Title: Regulation of nuclear pre-mRNA domain-containing protein 1A (Rprd1a) in Rattus norvegicus [D4AAU4]

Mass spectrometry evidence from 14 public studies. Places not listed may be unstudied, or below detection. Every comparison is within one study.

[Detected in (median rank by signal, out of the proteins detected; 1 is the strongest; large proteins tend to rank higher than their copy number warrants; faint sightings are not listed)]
- INS-1E cells  #1500 of 10000 (1 study)
- INS-1 cells  #1600 of 5000 (1 study)
- R28 cells  #1700 of 4200 (1 study)
- neurointermediate lobe of pituitary  #2600 of 7400 (2 studies, 2400 to 2800)
- cultured neuronal cells  #2900 of 6300 (1 study)
- cerebellum molecular layer  #2900 of 5100 (1 study)
- kidney  #3600 of 7600 (2 studies, 3300 to 3800)
- glomerulus  #3300 of 6200 (1 study)
- cortical neurons  #2800 of 4700 (1 study)
- heart primordium  #3700 of 7200 (1 study)
- primitive heart tube  #3700 of 7100 (1 study)
- heart  #3800 of 6500 (2 studies, 2900 to 4600)
- kidney tubules  #3600 of 5900 (1 study)
- frontal cortex  #4100 of 6700 (1 study)

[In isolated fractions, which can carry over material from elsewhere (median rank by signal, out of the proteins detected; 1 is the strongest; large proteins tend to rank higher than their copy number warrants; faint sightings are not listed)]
- INS-1E cells, nucleus  #600 of 9300 (1 study)
- INS-1E cells, cytoplasm  #1400 of 6800 (1 study)
- INS-1E cells, membranes  #1800 of 9300 (1 study)

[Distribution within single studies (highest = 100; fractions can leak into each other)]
- fractions of INS-1E cells: nucleus 100, cytoplasm 23, whole 21, membranes 16

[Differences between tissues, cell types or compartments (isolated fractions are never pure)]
- membrane fraction vs total lysate, in Rattus norvegicus INS-1E cells: 1.6-fold lower (n=3)
- nucleus vs total lysate, in Rattus norvegicus INS-1E cells: 4.4-fold higher (n=3)